## NAD-capped RNA hydrolase NUDT12 (Nudt12) in Mus musculus

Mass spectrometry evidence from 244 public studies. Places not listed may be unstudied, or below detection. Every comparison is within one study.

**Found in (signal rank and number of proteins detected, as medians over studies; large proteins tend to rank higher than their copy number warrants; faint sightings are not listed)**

gonadal adipose tissue	no. 1200 of 6400 (1 study)
hepatocytes	no. 1100 of 3900 (5 studies, 600 to 2400)
liver	no. 1300 of 4800 (86 studies, middle half 1000 to 1600)
subcutaneous adipose tissue	no. 1800 of 8700 (1 study)
kidney	no. 1500 of 5200 (24 studies, middle half 1200 to 2000)
intestine	no. 1400 of 3600 (2 studies, 1000 to 1700)
visceral adipose tissue	no. 2300 of 8700 (1 study)
kidney tubules	no. 2000 of 6100 (2 studies, 1500 to 2500)
MIN6 cells	no. 2400 of 8300 (1 study)
brown adipose tissue	no. 1800 of 4700 (8 studies, middle half 1300 to 2400)
type II pneumocytes	no. 1100 of 1600 (1 study)
glomeruli	no. 2800 of 9700 (1 study)
cardiomyocytes	no. 2200 of 5800 (2 studies, 2100 to 2300)
heart left ventricle	no. 2200 of 5000 (3 studies, 1500 to 2300)
astrocytes	no. 2600 of 6800 (2 studies, 1300 to 3800)
primary hepatocytes	no. 2200 of 4900 (2 studies, 2000 to 2500)
Th17 cells	no. 2500 of 6000 (1 study)
MH22a cells	no. 2600 of 6300 (1 study)
brain endothelial cells	no. 2600 of 6400 (2 studies, 1200 to 4000)
epididymal white adipose tissue	no. 2400 of 5500 (4 studies, 1200 to 3000)
liver sinusoidal endothelial cells	no. 2700 of 6500 (1 study)
reticulocytes	no. 1700 of 2500 (1 study)
podocytes	no. 2900 of 7400 (1 study)
splenic red pulp macrophages	no. 2700 of 6400 (1 study)
adipose tissue	no. 2700 of 6500 (1 study)
lens fiber cells	no. 1600 of 2400 (1 study)
B16 cells	no. 2600 of 5600 (1 study)
peripheral nerve	no. 1900 of 2900 (1 study)
heart	no. 2400 of 4500 (17 studies, middle half 2100 to 2700)
Paneth cells (Mus musculus with Salmonella enterica)	no. 2400 of 4600 (1 study)
Paneth cells	no. 2400 of 4600 (1 study)
forebrain	no. 3200 of 7600 (1 study)
IMG microglial cells	no. 3200 of 7700 (2 studies, 3100 to 3400)
midbrain	no. 2600 of 5100 (1 study)
right ventricle	no. 2600 of 5100 (1 study)
subcutaneous white adipose tissue	no. 2900 of 6100 (3 studies, 1500 to 4300)
colon epithelium (Mus musculus with Citrobacter rodentium)	no. 3000 of 6300 (1 study)
sperm	no. 2400 of 4200 (3 studies, 800 to 3200)
colon epithelial cells	no. 3100 of 6800 (3 studies, 2700 to 3700)
glomerulus	no. 2900 of 6100 (3 studies, 2600 to 3400)
cortical astrocytes	no. 3100 of 6500 (1 study)
small intestine	no. 3000 of 6000 (2 studies, 2700 to 3300)
nucleus pulposus	no. 2600 of 4300 (1 study)
pancreatic cancer organoids	no. 2800 of 5100 (1 study)
thalamus	no. 3800 of 8800 (1 study)
left ventricle	no. 2900 of 5100 (2 studies, 2200 to 3600)
kidney glomerulus	no. 3800 of 8800 (1 study)
retinal progenitor cells	no. 2900 of 4700 (1 study)
dorsal root ganglion	no. 3700 of 7900 (3 studies, 2200 to 4300)
left atrium	no. 3100 of 5300 (2 studies, 2900 to 3300)
right atrium	no. 3200 of 5500 (2 studies, 3000 to 3400)
gonadal white adipocytes	no. 3800 of 7600 (1 study)
pancreas	no. 3800 of 7400 (2 studies, 3400 to 4100)
primary myoblasts	no. 3400 of 6000 (1 study)
pancreatic epithelial cells	no. 3200 of 5400 (1 study)
sciatic nerve	no. 3600 of 6700 (4 studies, 980 to 4200)
soleus muscle	no. 3200 of 5100 (2 studies, 3100 to 3200)
large intestine	no. 3800 of 7300 (1 study)
embryonic fibroblasts	no. 3800 of 6800 (2 studies, 3100 to 4500)
mIMCD3 cells	no. 3500 of 5500 (1 study)
pancreatic islets	no. 4400 of 8500 (2 studies, 3800 to 5000)
stomach	no. 4100 of 7400 (2 studies, 4000 to 4200)
neuroblastoma tumor	no. 4300 of 8200 (2 studies, 3200 to 5400)
jejunum	no. 4200 of 7600 (2 studies, 3200 to 5200)
hypothalamus	no. 3800 of 6200 (2 studies, 3700 to 3800)
diaphragm	no. 3800 of 6100 (1 study)
lung	no. 4000 of 7000 (7 studies, 3100 to 5700)
microglia	no. 4200 of 7700 (2 studies, 3800 to 4700)
B16-F10 cells	no. 4200 of 7400 (1 study)
CD8+ T cells	no. 4200 of 7700 (1 study)
brain	no. 4100 of 7200 (10 studies, middle half 3800 to 4700)
thoracic aorta	no. 4500 of 7900 (1 study)
striatum	no. 4300 of 7200 (4 studies, 2800 to 5000)
lung fibroblasts	no. 4300 of 7100 (1 study)
spleen	no. 4900 of 8800 (2 studies, 4500 to 5300)
cerebral cortex	no. 4400 of 6800 (3 studies, 4000 to 5000)
N9 microglia	no. 4200 of 6300 (1 study)
hepatoma cells	no. 4900 of 8600 (1 study)
intestinal epithelial cells	no. 4600 of 7300 (1 study)
Hepa 1-6 cells	no. 4900 of 7800 (1 study)
fibroblasts	no. 5000 of 7900 (1 study)
testis	no. 5200 of 8400 (3 studies, 3200 to 6000)
hippocampus	no. 5100 of 7600 (2 studies, 4800 to 5500)
colon	no. 6300 of 9400 (2 studies, 5800 to 6800)

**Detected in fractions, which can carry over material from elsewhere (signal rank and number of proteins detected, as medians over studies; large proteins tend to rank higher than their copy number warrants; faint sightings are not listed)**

liver, mitochondria	no. 420 of 1900 (6 studies, 190 to 710)
brown adipose tissue, mitochondria	no. 700 of 4300 (1 study)
liver, membranes	no. 860 of 3500 (1 study)
liver, cytoplasm	no. 1200 of 6600 (1 study)
liver, nuclear extract	no. 1400 of 6500 (1 study)
heart left ventricle, soluble fraction	no. 1100 of 3800 (1 study)
kidney, nuclear extract	no. 1800 of 7200 (1 study)

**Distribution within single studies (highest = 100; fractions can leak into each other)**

liver 100, kidney 90, brain 39
kidney 100, liver 91, brain 44
kidney 100, gonadal adipose tissue 95, liver 68, subcutaneous white adipose tissue 67, down to spleen 11
dorsal root ganglion 100, sciatic nerve 73, dorsal spinal cord 48, paw skin 39

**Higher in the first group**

cold (6 °C) for 7 days vs thermoneutrality (30 °C) — crude mitochondrial fraction from brown adipose tissue of adult mice — quantified only in cold 7 d (n=3)
Emc3 knockout vs floxed control — brown adipose tissue of mice — 1.9× (n=3)
heterozygous Chchd10 mutant knock-in vs wild type — heart tissue of mice — 1.3× (n=4)
differentiated enterocyte-like state (Wnt inhibition with IWP-2) vs crypt-like state (Wnt stimulation with CHIR99021) — mini-gut organoids grown from mouse Lgr5+ intestinal stem cells in Matrigel — 1.7× (n=3)
differentiated (Wnt inhibition, IWP-2) vs crypt-like (Wnt stimulation, CHIR99021) — mini-gut organoids grown in Matrigel from mouse Lgr5+ intestinal stem cells — 1.8× (n=3)
4 weeks vs 1 week of age — kidney of C57BL/6J mice — 3.9× (n=10)
high-fat diet and L-NAME vs standard chow diet — left ventricle of adult mice — 1.5× (n=5)
4 weeks vs 1 week of age — liver of C57BL/6J mice — 1.7× (n=10)
lanifibranor (30 mg/kg, 21 days) vs vehicle — liver of female Lal-/- (lysosomal acid lipase-deficient) mice — 1.8× (n=4)
Ndufs4 knockout vs non-targeting control — allograft tumors of mouse melanoma cells grown in C57BL/6 mice — 1.8× (n=4)
cold (5 °C) vs thermoneutral (30 °C), 3 weeks — subcutaneous white adipose tissue of male C57BL/6J mice — 2.3× (n=5)
5% protein vs 20% protein diet, both high-carbohydrate, wild type — white adipose tissue of mice — 1.7× (n=4)

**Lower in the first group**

GATA-2 -77 enhancer mutant vs wild type — FACS-sorted blood progenitor cells from mice — 1.8× (n=3)
medium from Atg7 knockout adipocytes vs medium from wild type adipocytes, both on high-fat diet — medium conditioned for 24 h by gonadal white adipose tissue adipocytes from high-fat-diet-fed mice — 2× (n=4)
unilateral ureteral obstruction vs sham operation — kidney of adult mice — quantified only in Sham (n=5)
DEN-induced tumor vs saline-treated liver — mitochondria isolated from liver of adult C3H/HeJ mice — 2.2× (n=8)
liver-specific Lonp1 knockout vs wild type — liver of mice — 1.5× (n=3)
Pkp2 conditional knockout vs control — right ventricle of mice — 1.4× (n=5)
round spermatids vs late diplotene spermatocytes — sorted male germ cells from mouse testis — 1.7× (n=3)

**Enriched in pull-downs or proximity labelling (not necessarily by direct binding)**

astrocyte TurboID pull-down vs tdTomato control pull-down, both LPS-injected — streptavidin pull-downs of biotinylated proteins from cortex of adult mice with astrocyte-specific AAV expression — quantified only in TurboID LPS (n=3)

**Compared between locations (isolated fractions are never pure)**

isolated brain endothelial cells vs full brain tissue — Mus musculus — 2.3× higher (n=4)
dorsal spinal cord vs dorsal root ganglia — Mus musculus — 2.1× lower (n=6)
kidney vs brain — Mus musculus — 2.3× higher (n=2)
kidney vs brain — Mus musculus — 2.2× higher (n=2)
kidney vs liver, ZT10 — Mus musculus nuclear extract — 1.8× lower (n=3)
lobule layer 8 vs lobule layer 1 — hepatocytes sorted by CD73 and E-cadherin from mouse liver — 1.7× lower (n=5)
liver vs brain — Mus musculus — 2.5× higher (n=2)
liver vs brain — Mus musculus — 2× higher (n=2)
lung vs kidney — Mus musculus — quantified only in kidney (n=3)
lung vs liver, ZT7 — Mus musculus nuclear extract — 10× lower (n=3)